Title: Tar DNA-binding protein homolog 1 (tdp-1) in Caenorhabditis elegans

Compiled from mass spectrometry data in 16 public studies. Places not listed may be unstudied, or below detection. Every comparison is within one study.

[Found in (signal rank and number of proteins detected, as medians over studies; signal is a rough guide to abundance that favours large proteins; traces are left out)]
- young adult — #1500 of 5200 (2 studies, 800 to 2200)
- L4 larva — #2200 of 6000 (1 study)
- whole organism — #2200 of 4500 (5 studies, 1800 to 3000)
- whole animal — #2700 of 5000 (3 studies, 2300 to 2900)
- whole body — #2900 of 5200 (6 studies, 1800 to 3600)

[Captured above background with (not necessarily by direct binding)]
- oligo(dT) pull-downs from young adult vhl-1(ok161) mutant Caenorhabditis elegans worms; UV-crosslinked vs non-crosslinked oligo(dT) capture, vhl-1(ok161) mutant: 22x (n=2)